LCN2 (Neutrophil gelatinase-associated lipocalin), Macaca mulatta [I0FM65]

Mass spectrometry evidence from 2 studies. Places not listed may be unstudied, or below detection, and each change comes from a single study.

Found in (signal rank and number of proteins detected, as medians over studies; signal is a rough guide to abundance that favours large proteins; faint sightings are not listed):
* lung; rank 670 of 6200 (1 study)
* stomach; rank 1100 of 6600 (1 study)
* spleen; rank 1500 of 6400 (1 study)
* thyroid gland; rank 2300 of 5000 (1 study)
* ileocecum; rank 3100 of 5300 (1 study)
* duodenum; rank 3500 of 5900 (1 study)

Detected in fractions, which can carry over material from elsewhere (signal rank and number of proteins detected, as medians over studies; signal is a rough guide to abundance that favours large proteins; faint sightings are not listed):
* amniotic fluid, depleted of abundant proteins; rank 160 of 1300 (1 study)

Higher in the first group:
* gestation day 110 vs day 85 [albumin-depleted amniotic fluid from pregnant rhesus macaques]: 2.9-fold (n=7)
* gestation day 135 vs day 85 [albumin-depleted amniotic fluid from pregnant rhesus macaques]: 8.8-fold (n=7)
* gestation day 135 vs day 110 [albumin-depleted amniotic fluid from pregnant rhesus macaques]: 2.6-fold (n=7)